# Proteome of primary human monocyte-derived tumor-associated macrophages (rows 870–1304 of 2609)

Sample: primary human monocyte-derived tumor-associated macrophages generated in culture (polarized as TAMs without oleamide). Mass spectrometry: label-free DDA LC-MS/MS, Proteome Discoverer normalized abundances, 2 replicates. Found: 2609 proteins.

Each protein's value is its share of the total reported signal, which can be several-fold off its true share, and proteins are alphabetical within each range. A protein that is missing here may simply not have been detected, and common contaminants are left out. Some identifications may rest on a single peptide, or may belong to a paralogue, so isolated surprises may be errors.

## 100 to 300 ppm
* CAD
* FKBP2
* KIF2A
* LARS1
* MPEG1
* PPA2
* RPL24
* SERBP1
* VAC14

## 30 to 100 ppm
* ABHD14B
* ABR
* ACAA1
* ACACA
* ACAT2
* ACOT13
* ACOT9
* ACP2
* ACP5
* ACSL3
* ACTBL2
* ADAM10
* ADGRE5
* ADK
* ADPGK
* AHSA1
* AIMP1
* AIMP2
* AKR7A2
* ALDH2
* ALDH3A2
* AMDHD2
* AMPD2
* ANKRD65
* AP1G1
* AP1S2
* AP2B1
* AP3B1
* AP3D1
* AP3M1
* API5
* APOL2
* APPL1
* ARHGAP45
* ARHGEF2
* ARL6IP1
* ASAH1
* ASAP2
* ASPDH
* ATG3
* ATP10B
* ATP13A1
* ATP1B3
* ATP5MF
* ATP5MG
* ATP6V1G1
* BID
* BPNT2
* BTF3
* BZW1
* C1QB
* C1QC
* CAB39
* CARS1
* CAST
* CASTOR1
* CAV1
* CCDC146
* CCDC47
* CCDC93
* CCT6B
* CD274
* CD276
* CD40
* CD40LG
* CD84
* CDV3
* CES1
* CHD3
* CHMP4A
* CISD2
* CKAP4
* CLCN7
* CLIC2
* CNP
* COMMD3
* COPE
* COX7A2
* CPM
* CPT2
* CRK
* CSRP1
* CTSA
* CTSS
* CYB5B
* CYB5R1
* CYC1
* DAGLA
* DBI
* DCTN2
* DCXR
* DDB1
* DDX1
* DECR1
* DENND4C
* DERA
* DHRS2
* DHRS7
* DLD
* DNAJA1
* DNAJB11
* DNAJC3
* DNPEP
* DOCK10
* DPM1
* DPP7
* DPP9
* DPY19L4
* DSTN
* DUSP3
* DYNLL1
* DYSF
* EIF2S2
* EIF3C
* EIF3G
* EIF3H
* EIF4A2
* EIF4G2
* EIF5
* EIF5B
* ELOB
* ELOC
* ELOVL1
* EMC7
* EML6
* ENOPH1
* EPS15
* ETFB
* EVL
* FAF2
* FARSB
* FBP2
* FBXL12
* FCER1G
* FCGR2C
* FCGR3A
* FDPS
* FGR
* FIS1
* FNTA
* GALE
* GATD3B
* GBP2
* GCA
* GCN1
* GGCT
* GIMAP4
* GK
* GLMP
* GNA13
* GNAI3
* GNB4
* GOLPH3
* GOT2
* GPR155
* GPX4
* GSPT1
* GSR
* GUCY1B1
* H1-2
* H3-3A
* HIP1
* HK2
* HLA-DMB
* HLA-DPA1
* HLA-F
* HM13
* HMGCL
* HNRNPDL
* HNRNPH2
* HNRNPR
* HNRNPUL1
* HPRT1
* HSP90AB4P
* IARS1
* IARS2
* IDH3A
* IDI1
* IFI16
* IL1RN
* IMPA1
* INF2
* ISCA2
* ITPA
* ITPR2
* KHDRBS1
* KLC1
* KPNA3
* KPNA4
* LAMTOR2
* LARP6
* LCP2
* LILRB4
* LIMK1
* LRRC73
* LYPLA1
* MANF
* MARS1
* MAT2B
* MATR3
* MCTS1
* ME1
* MESD
* MGLL
* MGST3
* MICAL1
* MLEC
* MMP9
* MNDA
* MOB3A
* MOGS
* MPDU1
* MRE11
* MSR1
* MT-CO1
* MTCH2
* MTDH
* MTPN
* MYO9B
* NDUFA10
* NDUFS1
* NIN
* NOP56
* NPL
* NPLOC4
* NRBP1
* NUDT2
* NUTF2
* OAT
* OSTC
* OSTF1
* PABPC4
* PACSIN2
* PAFAH1B1
* PAICS
* PARP14
* PARP9
* PCMT1
* PCYT1A
* PDE4DIP
* PDHA1
* PECAM1
* PFKM
* PIP4K2A
* PIR
* PLAUR
* PLCB4
* PLCG2
* PLGRKT
* PLIN2
* PLPBP
* PMM2
* PPFIA3
* PPIAL4A
* PPID
* PPIF
* PPP1R9B
* PRCP
* PREP
* PRKAR2A
* PRPF8
* PRPS2
* PRXL2B
* PSMB2
* PSMB3
* PSMB6
* PSMB8
* PSMB9
* PSMD10
* PSMD14
* PSMD4
* PSMD5
* PSMD6
* PTGR1
* PTGS1
* PTPA
* PTPN1
* PTPN12
* PTPN22
* PUS1
* PYCARD
* RAD23B
* RALY
* RASA4B
* RBM3
* RDH11
* RECQL
* REEP5
* RGS9
* RHOC
* RIPK1
* RNASET2
* RO60
* RP2
* RPL27A
* RPL28
* RPL32
* RPL35A
* RPL36
* RPL37A
* RPS23
* RPS26
* RPS27
* RPS6KA1
* RRAGA
* RRAGC
* RTCA
* SACM1L
* SAMM50
* SAP25
* SCAMP2
* SCFD1
* SDF2L1
* SDHA
* SEC11A
* SEC13
* SEC23A
* SEC23B
* SEC24C
* SEC61A1
* SEC61G
* SEPTIN11
* SERPINB2
* SERPINF1
* SF3B3
* SFXN3
* SH3BGRL
* SH3PXD2B
* SHMT2
* SIRT1
* SLC16A3
* SLC25A11
* SLC25A13
* SMC2
* SNAP23
* SNRNP200
* SNRPD1
* SNRPD3
* SNRPE
* SNX1
* SNX12
* SOD1
* SORD
* SPCS3
* SPTBN1
* SRC
* SRP14
* SRP68
* SRPRA
* SRSF1
* SRSF2
* SRSF3
* SRSF7
* SSBP1
* SSR1
* STAB1
* STK24
* STOML1
* STRAP
* STT3B
* STX18
* SUB1
* SUGT1
* SWAP70
* SYNGR2
* SYPL1
* SYT10
* TAP2
* TARDBP
* TBCA
* TDRD15
* TFG
* TGFBI
* THEMIS2
* TIMM44
* TIMP1
* TLK2
* TLR9
* TM9SF2
* TM9SF3
* TMEM109
* TMEM80
* TMPO
* TMPRSS3
* TMX1
* TNFAIP8
* TNFAIP8L2
* TOLLIP
* TOMM40
* TPMT
* TRA2B
* TRAM1
* TRAP1
* TRPV2
* TRUB2
* TSC22D2
* TSN
* TUBB2B
* TUBB4A
* TWF1
* TXNDC5
* TYK2
* U2AF2
* UAP1L1
* UBASH3B
* UBE2D3
* UBE2K
* UBE2L6
* UQCRFS1
* USP14
* USP34
* VAMP3
* VAMP8
* VAPA
* VMP1
* VPS29
* VTA1
* WASF2
* WASHC4
* WFS1
* ZGRF1
* ZMPSTE24
* ZMYM3
* ZNF239
* ZNF275
* ZNF853